# PP_2474 – Glutathione S-transferase family protein in Pseudomonas putida

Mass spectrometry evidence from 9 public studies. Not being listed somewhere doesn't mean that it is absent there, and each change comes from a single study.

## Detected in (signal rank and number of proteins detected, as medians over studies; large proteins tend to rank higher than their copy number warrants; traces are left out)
* cultured cells; no. 1200 of 2100 (7 studies, 1200 to 1600)

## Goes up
* Pseudomonas putida KT2440 strain HGL0638 cultured in M9 glucose medium; isoprenol vs no isoprenol: 1.7-fold (n=3)
* Pseudomonas putida KT2440 strain HGL0640 cultured in M9 glucose medium; isoprenol vs no isoprenol: 1.7-fold (n=3)
* Pseudomonas putida KT2440 engineered strain 2595; 24 h vs 8 h in deepwell plates: 1.7-fold (n=3)
* Pseudomonas putida KT2440 engineered strain 2595; 48 h vs 8 h in deepwell plates: 2.3-fold (n=3)
* Pseudomonas putida KT2440 engineered strain 2595; 48 h vs 8 h in tubes: 6.2-fold (n=3)
* Pseudomonas putida KT2440 CRISPRi strains engineered for isoprenol production; CRISPRi PP_0368+PP_0751+PP_4189 vs control strain: 3.1-fold (n=3)
* Pseudomonas putida KT2440 CRISPRi strains engineered for isoprenol production; CRISPRi PP_0751+PP_0814+PP_4189 vs control strain: 2.4-fold (n=3)
* Pseudomonas putida KT2440 CRISPRi strains engineered for isoprenol production; CRISPRi PP_0812+PP_0813+PP_4189 vs control strain: 2.8-fold (n=3)
* genome-reduced Pseudomonas putida KT2440 SEM1.4 cells grown on acetate minimal medium; acetate-evolved clone vs parental strain, both grown in 100 mM acetate: 2.3-fold (n=4)

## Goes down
* Pseudomonas putida KT2440 wild-type strain cultures; acetate vs glucose as carbon source: 4.6-fold (n=3)
* Pseudomonas putida KT2440 CRISPRi strains engineered for isoprenol production; CRISPRi PP_0751+PP_4191 vs control strain: 4.3-fold (n=3)

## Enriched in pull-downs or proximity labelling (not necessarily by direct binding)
* Pseudomonas putida KT2440 cells labeled in situ and enriched on streptavidin; PQQ2 probe vs native PQQ: 2.6-fold (n=4)